== Glycyl-Tyrosine ==

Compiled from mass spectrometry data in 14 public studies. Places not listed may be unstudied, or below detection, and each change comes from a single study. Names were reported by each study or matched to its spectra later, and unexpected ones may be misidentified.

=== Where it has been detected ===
* bone marrow-derived macrophages (Mus musculus); 2 studies
* inflorescence (Arabidopsis thaliana); 1 study
* leaf (Arabidopsis thaliana); 1 study
* root (Arabidopsis thaliana); 1 study
* blood plasma (Bos taurus); 1 study
* uterine fluid (Bos taurus); 1 study
* duodenum (Canis lupus familiaris); 1 study
* ileum (Canis lupus familiaris); 1 study
* colon (Canis lupus familiaris); 1 study
* rectum (Canis lupus familiaris); 1 study
* PC-3 cells (Homo sapiens); 1 study
* cerebellum (Homo sapiens); 1 study
* inferior temporal gyrus (Homo sapiens); 1 study
* HEK293 cells (Homo sapiens); 1 study
* juvenile (Metacarcinus magister); 1 study
* feces (Mus musculus); 1 study
* duodenum (Rattus norvegicus); 1 study
* ileum (Rattus norvegicus); 1 study
* cultured cells (Saccharomyces cerevisiae); 1 study

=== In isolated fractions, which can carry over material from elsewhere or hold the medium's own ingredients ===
* cultured cells, culture medium (Escherichia coli); 1 study

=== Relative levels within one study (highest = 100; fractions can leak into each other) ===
* Canis lupus familiaris: ileum 100, duodenum 48, colon 19, rectum 8

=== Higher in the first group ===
* feces of female C57BL/6J mice bearing subcutaneous tumors | grain-based chow vs low-fiber purified diet, both with anti-PD-1 | 3x (n=6)

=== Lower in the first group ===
* bone marrow-derived macrophages from mice | LPS + IFN-gamma (18 h) vs untreated, in wild-type cells | 3.3x (n=4)
* bone marrow-derived macrophages from mice | LPS + IFN-gamma (18 h) vs untreated, in Hif1a knockout cells | 2.2x (n=4)